## Triticum aestivum Triosephosphate isomerase, cytosolic (LOC542987)

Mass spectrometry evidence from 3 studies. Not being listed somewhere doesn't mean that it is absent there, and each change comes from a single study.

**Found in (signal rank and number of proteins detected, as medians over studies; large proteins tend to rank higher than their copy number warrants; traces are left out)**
  root | #140 of 6100 (1 study)
  leaf | #1400 of 4100 (1 study)

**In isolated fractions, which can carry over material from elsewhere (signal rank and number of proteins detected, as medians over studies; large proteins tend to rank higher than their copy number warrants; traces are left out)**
  grain flour, albumin/globulin extract | #150 of 530 (1 study)